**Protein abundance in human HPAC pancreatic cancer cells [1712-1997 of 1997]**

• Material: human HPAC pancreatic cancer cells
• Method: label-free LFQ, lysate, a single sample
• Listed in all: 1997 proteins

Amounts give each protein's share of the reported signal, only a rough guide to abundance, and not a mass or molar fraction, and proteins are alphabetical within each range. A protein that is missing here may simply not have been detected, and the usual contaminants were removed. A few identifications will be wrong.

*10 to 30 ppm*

| symbol | protein id | protein |
| --- | --- | --- |
| AAK1/BMP2K | Q2M2I8 | AP2-associated protein kinase 1 |
| ABCF1 | Q8NE71 | ATP-binding cassette sub-family F member 1 |
| ABCF2 | Q9UG63 | ATP-binding cassette sub-family F member 2 |
| ACOT7/ACOT7L | O00154 | Cytosolic acyl coenzyme A thioester hydrolase |
| ACOX3 | O15254 | Peroxisomal acyl-coenzyme A oxidase 3 |
| ACP6 | Q9NPH0 | Lysophosphatidic acid phosphatase type 6 |
| AGK | Q53H12 | Acylglycerol kinase, mitochondrial |
| AHNAK2 | Q8IVF2 | Protein AHNAK2 |
| ANXA9 | O76027 | Annexin A9 |
| AP1S1/AP1S2 | P61966 | AP-1 complex subunit sigma-1A |
| AP3M1 | Q9Y2T2 | AP-3 complex subunit mu-1 |
| AP3S1 | Q92572 | AP-3 complex subunit sigma-1 |
| ARHGEF1 | Q92888 | Rho guanine nucleotide exchange factor 1 |
| ARHGEF7/ARHGEF6 | Q14155 | Rho guanine nucleotide exchange factor 7 |
| ATF1/CREM | P18846 | Cyclic AMP-dependent transcription factor ATF-1 |
| ATG7 | O95352 | Ubiquitin-like modifier-activating enzyme ATG7 |
| ATP2B1 | P20020 | Plasma membrane calcium-transporting ATPase 1 |
| ATP6V1F | Q16864 | V-type proton ATPase subunit F |
| ATPAF2 | Q8N5M1 | ATP synthase mitochondrial F1 complex assembly factor 2 |
| C12orf57 | Q99622 | Protein C10 |
| C8orf82 | Q6P1X6 | UPF0598 protein C8orf82 |
| CAMK2G | Q13555 | Calcium/calmodulin-dependent protein kinase type II subunit gamma |
| CASK | O14936 | Peripheral plasma membrane protein CASK |
| CBFB | Q13951 | Core-binding factor subunit beta |
| CCS | O14618 | Copper chaperone for superoxide dismutase |
| CD2AP | Q9Y5K6 | CD2-associated protein |
| CDCP1 | Q9H5V8 | CUB domain-containing protein 1 |
| CDK5RAP3 | Q96JB5 | CDK5 regulatory subunit-associated protein 3 |
| CHCHD2/CHCHD2P9 | Q9Y6H1 | Coiled-coil-helix-coiled-coil-helix domain-containing protein 2 |
| CHMP1A | Q9HD42 | Charged multivesicular body protein 1a |
| CIAO1 | O76071 | Probable cytosolic iron-sulfur protein assembly protein CIAO1 |
| CMAS | Q8NFW8 | N-acylneuraminate cytidylyltransferase |
| COASY | Q13057 | Bifunctional coenzyme A synthase |
| COPS5 | Q92905 | COP9 signalosome complex subunit 5 |
| CPOX | P36551 | Oxygen-dependent coproporphyrinogen-III oxidase, mitochondrial |
| CPSF2 | Q9P2I0 | Cleavage and polyadenylation specificity factor subunit 2 |
| CPSF3 | Q9UKF6 | Cleavage and polyadenylation specificity factor subunit 3 |
| CRYZ | Q08257 | Quinone oxidoreductase |
| CUL3 | Q13618 | Cullin-3 |
| CUL4A | Q13619 | Cullin-4A |
| CYB5R1 | Q9UHQ9 | NADH-cytochrome b5 reductase 1 |
| CZIB | Q9NWV4 | CXXC motif containing zinc binding protein |
| DCUN1D5/DCUN1D4 | Q9BTE7 | DCN1-like protein 5 |
| DERA | Q9Y315 | Deoxyribose-phosphate aldolase |
| DNAJA3 | Q96EY1 | DnaJ homolog subfamily A member 3, mitochondrial |
| DNTTIP2 | Q5QJE6 | Deoxynucleotidyltransferase terminal-interacting protein 2 |
| DPP7 | Q9UHL4 | Dipeptidyl peptidase 2 |
| DRAP1 | Q14919 | Dr1-associated corepressor |
| DUSP3 | P51452 | Dual specificity protein phosphatase 3 |
| EBP | Q15125 | 3-beta-hydroxysteroid-Delta(8),Delta(7)-isomerase |
| ECHDC1 | Q9NTX5 | Ethylmalonyl-CoA decarboxylase |
| EHBP1L1 | Q8N3D4 | EH domain-binding protein 1-like protein 1 |
| EIF2B2 | P49770 | Translation initiation factor eIF2B subunit beta |
| EPS15 | P42566 | Epidermal growth factor receptor substrate 15 |
| ERGIC3 | Q9Y282 | Endoplasmic reticulum-Golgi intermediate compartment protein 3 |
| EXOC4 | Q96A65 | Exocyst complex component 4 |
| EXOSC9 | Q06265 | Exosome complex component RRP45 |
| FBLIM1 | Q8WUP2 | Filamin-binding LIM protein 1 |
| FBXO7 | Q9Y3I1 | F-box only protein 7 |
| FDFT1 | P37268 | Squalene synthase |
| FIP1L1 | Q6UN15 | Pre-mRNA 3'-end-processing factor FIP1 |
| GALNT3/GALNT6 | Q14435 | Polypeptide N-acetylgalactosaminyltransferase 3 |
| GAN | Q9H2C0 | Gigaxonin |
| GCA | P28676 | Grancalcin |
| GNL1 | P36915 | Guanine nucleotide-binding protein-like 1 |
| GYS1 | P13807 | Glycogen [starch] synthase, muscle |
| HDAC2 | Q92769 | Histone deacetylase 2 |
| HIGD1A | Q9Y241 | HIG1 domain family member 1A, mitochondrial |
| HPCAL1/HPCA/NCALD | P37235 | Hippocalcin-like protein 1 |
| IAH1 | Q2TAA2 | Isoamyl acetate-hydrolyzing esterase 1 homolog |
| IDH3B | O43837 | Isocitrate dehydrogenase [NAD] subunit beta, mitochondrial |
| ILK | Q13418 | Scaffold protein ILK |
| IRF2BPL/IRF2BP2 | Q9H1B7 | Probable E3 ubiquitin-protein ligase IRF2BPL |
| IRF3 | Q14653 | Interferon regulatory factor 3 |
| KCMF1 | Q9P0J7 | E3 ubiquitin-protein ligase KCMF1 |
| KIF2A/KIF2B | O00139 | Kinesin-like protein KIF2A |
| KLC2 | Q9H0B6 | Kinesin light chain 2 |
| LARP7 | Q4G0J3 | La-related protein 7 |
| MAP2K2 | P36507 | Dual specificity mitogen-activated protein kinase kinase 2 |
| MAPRE3 | Q9UPY8 | Microtubule-associated protein RP/EB family member 3 |
| MEAK7 | Q6P9B6 | MTOR-associated protein MEAK7 |
| MOB1A | Q9H8S9 | MOB kinase activator 1A |
| MRPL37 | Q9BZE1 | Large ribosomal subunit protein mL37 |
| MRPL38 | Q96DV4 | Large ribosomal subunit protein mL38 |
| MRPL49 | Q13405 | Large ribosomal subunit protein mL49 |
| MRPL50 | Q8N5N7 | Large ribosomal subunit protein mL50 |
| MRPS34 | P82930 | Small ribosomal subunit protein mS34 |
| MRRF | Q96E11 | Ribosome-recycling factor, mitochondrial |
| MYCBP | Q99417 | c-Myc-binding protein |
| MYO1E/MYO1F | Q12965 | Unconventional myosin-Ie |
| NCAPD2 | Q15021 | Condensin complex subunit 1 |
| NCAPH | Q15003 | Condensin complex subunit 2 |
| NCK1/NCK2 | P16333 | SH2/SH3 adapter protein NCK1 |
| NDE1/NDEL1 | Q9NXR1 | Nuclear distribution protein nudE homolog 1 |
| NDUFA12 | Q9UI09 | NADH dehydrogenase [ubiquinone] 1 alpha subcomplex subunit 12 |
| NDUFA13 | Q9P0J0 | NADH dehydrogenase [ubiquinone] 1 alpha subcomplex subunit 13 |
| NDUFAF2 | Q8N183 | NADH dehydrogenase [ubiquinone] 1 alpha subcomplex assembly factor 2 |
| NDUFB7 | P17568 | NADH dehydrogenase [ubiquinone] 1 beta subcomplex subunit 7 |
| NECAP2 | Q9NVZ3 | Adaptin ear-binding coat-associated protein 2 |
| NHERF2 | Q15599 | Na(+)/H(+) exchange regulatory cofactor NHE-RF2 |
| NIT1 | Q86X76 | Deaminated glutathione amidase |
| NPTN | Q9Y639 | Neuroplastin |
| NRDC | O43847 | Nardilysin |
| NT5C | Q8TCD5 | 5'(3')-deoxyribonucleotidase, cytosolic type |
| NT5C3A | Q9H0P0 | Cytosolic 5'-nucleotidase 3A |
| NTMT1 | Q9BV86 | N-terminal Xaa-Pro-Lys N-methyltransferase 1 |
| NTPCR | Q9BSD7 | Cancer-related nucleoside-triphosphatase |
| NUCB2 | P80303 | Nucleobindin-2 |
| NUP160 | Q12769 | Nuclear pore complex protein Nup160 |
| NUP35 | Q8NFH5 | Nucleoporin NUP35 |
| NUP62 | P37198 | Nuclear pore glycoprotein p62 |
| OAS3 | Q9Y6K5 | 2'-5'-oligoadenylate synthase 3 |
| OCLN | Q16625 | Occludin |
| OSTF1 | Q92882 | Osteoclast-stimulating factor 1 |
| OTUD6B | Q8N6M0 | Deubiquitinase OTUD6B |
| PAK1 | Q13153 | Serine/threonine-protein kinase PAK 1 |
| PALLD | Q8WX93 | Palladin |
| PCYOX1 | Q9UHG3 | Prenylcysteine oxidase 1 |
| PDCD11 | Q14690 | Protein RRP5 homolog |
| PDE12 | Q6L8Q7 | 2',5'-phosphodiesterase 12 |
| PDS5A/PDS5B | Q29RF7 | Sister chromatid cohesion protein PDS5 homolog A |
| PEF1 | Q9UBV8 | Peflin |
| PES1 | O00541 | Pescadillo homolog |
| PIP4K2C | Q8TBX8 | Phosphatidylinositol 5-phosphate 4-kinase type-2 gamma |
| PLAA | Q9Y263 | Phospholipase A-2-activating protein |
| PLBD1 | Q6P4A8 | Phospholipase B-like 1 |
| PLPBP | O94903 | Pyridoxal phosphate homeostasis protein |
| PMM2/PMM1 | O15305 | Phosphomannomutase 2 |
| PMVK | Q15126 | Phosphomevalonate kinase |
| PNPO | Q9NVS9 | Pyridoxine-5'-phosphate oxidase |
| POLDIP3 | Q9BY77 | Polymerase delta-interacting protein 3 |
| POLE3 | Q9NRF9 | DNA polymerase epsilon subunit 3 |
| POLR1C | O15160 | DNA-directed RNA polymerases I and III subunit RPAC1 |
| POLR2C | P19387 | DNA-directed RNA polymerase II subunit RPB3 |
| PPFIA1 | Q13136 | Liprin-alpha-1 |
| PPP2R5C/PPP2R5B | Q13362 | Serine/threonine-protein phosphatase 2A 56 kDa regulatory subunit gamma isoform |
| PPP4R3A | Q6IN85 | Serine/threonine-protein phosphatase 4 regulatory subunit 3A |
| PPP6R3 | Q5H9R7 | Serine/threonine-protein phosphatase 6 regulatory subunit 3 |
| PRKRA | O75569 | Interferon-inducible double-stranded RNA-dependent protein kinase activator A |
| PRPSAP1 | Q14558 | Phosphoribosyl pyrophosphate synthase-associated protein 1 |
| PRPSAP2 | O60256 | Phosphoribosyl pyrophosphate synthase-associated protein 2 |
| PRRC2C | Q9Y520 | Protein PRRC2C |
| PSIP1 | O75475 | PC4 and SFRS1-interacting protein |
| PTGR2 | Q8N8N7 | Prostaglandin reductase 2 |
| PTK2 | Q05397 | Focal adhesion kinase 1 |
| PUDP | Q08623 | Pseudouridine-5'-phosphatase |
| PUS7 | Q96PZ0 | Pseudouridylate synthase 7 homolog |
| RAB13 | P51153 | Ras-related protein Rab-13 |
| RAB25 | P57735 | Ras-related protein Rab-25 |
| RAB35 | Q15286 | Ras-related protein Rab-35 |
| RAB8A/RAB3B/RAB3C | P61006 | Ras-related protein Rab-8A |
| RABGGTA | Q92696 | Geranylgeranyl transferase type-2 subunit alpha |
| RALA | P11233 | Ras-related protein Ral-A |
| RANBP3 | Q9H6Z4 | Ran-binding protein 3 |
| RAP1GDS1 | P52306 | Rap1 GTPase-GDP dissociation stimulator 1 |
| RBM22 | Q9NW64 | Pre-mRNA-splicing factor RBM22 |
| RBM42 | Q9BTD8 | RNA-binding protein 42 |
| RFC4 | P35249 | Replication factor C subunit 4 |
| RRP12 | Q5JTH9 | RRP12-like protein |
| RTCA | O00442 | RNA 3'-terminal phosphate cyclase |
| SAFB2 | Q14151 | Scaffold attachment factor B2 |
| SAMM50 | Q9Y512 | Sorting and assembly machinery component 50 homolog |
| SARS2 | Q9NP81 | Serine--tRNA ligase, mitochondrial |
| SCRIB | Q14160 | Protein scribble homolog |
| SEC23IP | Q9Y6Y8 | SEC23-interacting protein |
| SH3BGRL2 | Q9UJC5 | SH3 domain-binding glutamic acid-rich-like protein 2 |
| SHC1 | P29353 | SHC-transforming protein 1 |
| SLC25A10 | Q9UBX3 | Mitochondrial dicarboxylate carrier |
| SLC25A4 | P12235 | ADP/ATP translocase 1 |
| SMARCC1/SARDH | Q92922 | SWI/SNF complex subunit SMARCC1 |
| SMARCC2 | Q8TAQ2 | SWI/SNF complex subunit SMARCC2 |
| SMARCE1 | Q969G3 | SWI/SNF-related matrix-associated actin-dependent regulator of chromatin subfamily E member 1 |
| SNAP29 | O95721 | Synaptosomal-associated protein 29 |
| SNX5 | Q9Y5X3 | Sorting nexin-5 |
| SPAG7 | O75391 | Sperm-associated antigen 7 |
| SPAG9 | O60271 | C-Jun-amino-terminal kinase-interacting protein 4 |
| SSR3 | Q9UNL2 | Translocon-associated protein subunit gamma |
| SSU72 | Q9NP77 | RNA polymerase II subunit A C-terminal domain phosphatase SSU72 |
| ST14 | Q9Y5Y6 | Suppressor of tumorigenicity 14 protein |
| STAM | Q92783 | Signal transducing adapter molecule 1 |
| STAT6 | P42226 | Signal transducer and activator of transcription 6 |
| STK3 | Q13188 | Serine/threonine-protein kinase 3 |
| STRN | O43815 | Striatin |
| STT3A | P46977 | Dolichyl-diphosphooligosaccharide--protein glycosyltransferase subunit STT3A |
| STT3B | Q8TCJ2 | Dolichyl-diphosphooligosaccharide--protein glycosyltransferase subunit STT3B |
| SUPT5H | O00267 | Transcription elongation factor SPT5 |
| SVIL | O95425 | Supervillin |
| TBL3 | Q12788 | Transducin beta-like protein 3 |
| TLE3 | Q04726 | Transducin-like enhancer protein 3 |
| TNFAIP8 | O95379 | Tumor necrosis factor alpha-induced protein 8 |
| TOMM34 | Q15785 | Mitochondrial import receptor subunit TOM34 |
| TOR1AIP1 | Q5JTV8 | Torsin-1A-interacting protein 1 |
| TPP1 | O14773 | Tripeptidyl-peptidase 1 |
| TRIM29 | Q14134 | Tripartite motif-containing protein 29 |
| TRIR | Q9BQ61 | Telomerase RNA component interacting RNase |
| TSPAN6 | O43657 | Tetraspanin-6 |
| U2SURP | O15042 | U2 snRNP-associated SURP motif-containing protein |
| UBA5 | Q9GZZ9 | Ubiquitin-like modifier-activating enzyme 5 |
| UBE2E1/UBE2E3 | P51965 | Ubiquitin-conjugating enzyme E2 E1 |
| UBE2H | P62256 | Ubiquitin-conjugating enzyme E2 H |
| USP39 | Q53GS9 | Ubiquitin carboxyl-terminal hydrolase 39 |
| USP7 | Q93009 | Ubiquitin carboxyl-terminal hydrolase 7 |
| VPS25 | Q9BRG1 | Vacuolar protein-sorting-associated protein 25 |
| VPS37B | Q9H9H4 | Vacuolar protein sorting-associated protein 37B |
| WDR43 | Q15061 | WD repeat-containing protein 43 |
| WDR70 | Q9NW82 | WD repeat-containing protein 70 |
| WDR82 | Q6UXN9 | WD repeat-containing protein 82 |
| YARS2 | Q9Y2Z4 | Tyrosine--tRNA ligase, mitochondrial |
| ZFPL1 | O95159 | Zinc finger protein-like 1 |
| ZNF622 | Q969S3 | Cytoplasmic 60S subunit biogenesis factor ZNF622 |

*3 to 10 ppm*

| gene name | accession | description |
| --- | --- | --- |
| AGO2 | Q9UKV8 | Protein argonaute-2 |
| BCAS1 | O75363 | Breast carcinoma-amplified sequence 1 |
| BCL10 | O95999 | B-cell lymphoma/leukemia 10 |
| BOLA3 | Q53S33 | BolA-like protein 3 |
| C4A/C4B | P0C0L4 | Complement C4-A |
| CCDC158 | Q5M9N0 | Coiled-coil domain-containing protein 158 |
| CDK5 | Q00535 | Cyclin-dependent kinase 5 |
| CIB1 | Q99828 | Calcium and integrin-binding protein 1 |
| CISD1 | Q9NZ45 | CDGSH iron-sulfur domain-containing protein 1 |
| CNOT11 | Q9UKZ1 | CCR4-NOT transcription complex subunit 11 |
| CNOT9 | Q92600 | CCR4-NOT transcription complex subunit 9 |
| COG3 | Q96JB2 | Conserved oligomeric Golgi complex subunit 3 |
| CSTF3 | Q12996 | Cleavage stimulation factor subunit 3 |
| CTSS | P25774 | Cathepsin S |
| DHRS3 | O75911 | Short-chain dehydrogenase/reductase 3 |
| DNAAF10 | Q96MX6 | Dynein axonemal assembly factor 10 |
| DPF2 | Q92785 | Zinc finger protein ubi-d4 |
| EMC8 | O43402 | ER membrane protein complex subunit 8 |
| ETV6 | P41212 | Transcription factor ETV6 |
| EXOSC6 | Q5RKV6 | Exosome complex component MTR3 |
| FADD | Q13158 | FAS-associated death domain protein |
| FAM114A1 | Q8IWE2 | Protein NOXP20 |
| FOXK1/FOXK2 | P85037 | Forkhead box protein K1 |
| FUCA1 | P04066 | Tissue alpha-L-fucosidase |
| GGA1 | Q9UJY5 | ADP-ribosylation factor-binding protein GGA1 |
| GTF2A2 | P52657 | Transcription initiation factor IIA subunit 2 |
| HSPA14 | Q0VDF9 | Heat shock 70 kDa protein 14 |
| IFIT5 | Q13325 | Interferon-induced protein with tetratricopeptide repeats 5 |
| LOXL4 | Q96JB6 | Lysyl oxidase homolog 4 |
| MRPL10 | Q7Z7H8 | Large ribosomal subunit protein uL10m |
| MRPL14 | Q6P1L8 | Large ribosomal subunit protein uL14m |
| MRPL27 | Q9P0M9 | Large ribosomal subunit protein bL27m |
| MRPL47 | Q9HD33 | Large ribosomal subunit protein uL29m |
| MYBBP1A | Q9BQG0 | Myb-binding protein 1A |
| MYH10/CCDC170 | P35580 | Myosin-10 |
| NAXD | Q8IW45 | ATP-dependent (S)-NAD(P)H-hydrate dehydratase |
| NCSTN | Q92542 | Nicastrin |
| NELFA | Q9H3P2 | Negative elongation factor A |
| NIFK | Q9BYG3 | MKI67 FHA domain-interacting nucleolar phosphoprotein |
| NSUN5/NSUN5P2 | Q96P11 | 28S rRNA (cytosine-C(5))-methyltransferase |
| OPLAH | O14841 | 5-oxoprolinase |
| OSBPL9 | Q96SU4 | Oxysterol-binding protein-related protein 9 |
| OVCA2 | Q8WZ82 | Esterase OVCA2 |
| PHC2/PHC3 | Q8IXK0 | Polyhomeotic-like protein 2 |
| PHF14 | O94880 | PHD finger protein 14 |
| PLCB3 | Q01970 | 1-phosphatidylinositol 4,5-bisphosphate phosphodiesterase beta-3 |
| PON2 | Q15165 | Serum paraoxonase/arylesterase 2 |
| POR | P16435 | NADPH--cytochrome P450 reductase |
| PPID | Q08752 | Peptidyl-prolyl cis-trans isomerase D |
| PPWD1 | Q96BP3 | Peptidylprolyl isomerase domain and WD repeat-containing protein 1 |
| PVR | P15151 | Poliovirus receptor |
| PWP2 | Q15269 | Periodic tryptophan protein 2 homolog |
| PYROXD2 | Q8N2H3 | Pyridine nucleotide-disulfide oxidoreductase domain-containing protein 2 |
| RAB27B | O00194 | Ras-related protein Rab-27B |
| RAPH1 | Q70E73 | Ras-associated and pleckstrin homology domains-containing protein 1 |
| RHOG/RHOJ/RHOQ | P84095 | Rho-related GTP-binding protein RhoG |
| SDR39U1 | Q9NRG7 | Epimerase family protein SDR39U1 |
| SZRD1 | Q7Z422 | SUZ RNA-binding domain-containing |
| TBCD | Q9BTW9 | Tubulin-specific chaperone D |
| TP53I3 | Q53FA7 | Quinone oxidoreductase PIG3 |
| TPBG | Q13641 | Trophoblast glycoprotein |
| TPRKB | Q9Y3C4 | EKC/KEOPS complex subunit TPRKB |
| TSC22D4 | Q9Y3Q8 | TSC22 domain family protein 4 |
| UQCC1 | Q9NVA1 | Ubiquinol-cytochrome c reductase complex assembly factor 1 |
| USP48 | Q86UV5 | Ubiquitin carboxyl-terminal hydrolase 48 |
| VPS13C | Q709C8 | Intermembrane lipid transfer protein VPS13C |
| XPO5 | Q9HAV4 | Exportin-5 |
| ZC3H4 | Q9UPT8 | Zinc finger CCCH domain-containing protein 4 |
| ZFP91 | Q96JP5 | E3 ubiquitin-protein ligase ZFP91 |

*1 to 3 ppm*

| gene name | accession | description |
| --- | --- | --- |
| AP1S3 | Q96PC3 | AP-1 complex subunit sigma-3 |
| C9orf78 | Q9NZ63 | Splicing factor C9orf78 |
| FAM177A1 | Q8N128 | Protein FAM177A1 |
| LAGE3 | Q14657 | EKC/KEOPS complex subunit LAGE3 |
| PFKFB2/PFKFB4 | O60825 | 6-phosphofructo-2-kinase/fructose-2,6-bisphosphatase 2 |
| VPS50 | Q96JG6 | Syndetin |
| WTAP | Q15007 | Pre-mRNA-splicing regulator WTAP |